Yarrowia lipolytica SCP2 (Note:Similar to SCP2 Fatty acid-binding protein (Yarrowia lipolytica (strain CLIB 122 / E 150)))

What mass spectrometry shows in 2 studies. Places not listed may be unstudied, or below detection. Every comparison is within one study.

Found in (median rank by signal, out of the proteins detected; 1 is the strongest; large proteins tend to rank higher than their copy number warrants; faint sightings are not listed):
• cultured cells: no. 100 of 4300 (2 studies, 7 to 190)

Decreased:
• 29 h vs 8 h — Yarrowia lipolytica W29 cells in a time-course culture — 2.4x (n=2)
• 50 h vs 8 h — Yarrowia lipolytica W29 cells in a time-course culture — 3.4x (n=3)